Title: Fjoh_1419, Peptidase family S9B, dipeptidylpeptidase IV domain protein, Flavobacterium johnsoniae [A5FK22]

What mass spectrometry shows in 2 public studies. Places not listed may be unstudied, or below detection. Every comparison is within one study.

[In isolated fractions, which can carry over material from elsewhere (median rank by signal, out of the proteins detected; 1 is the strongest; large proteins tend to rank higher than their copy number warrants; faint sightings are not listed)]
• cultured cells, soluble fraction; #94 of 2400 (1 study)
• cultured cells, membranes; #100 of 1800 (1 study)
• cultured cells, outer membrane; #100 of 1800 (1 study)
• cultured cells, culture medium; #120 of 1200 (1 study)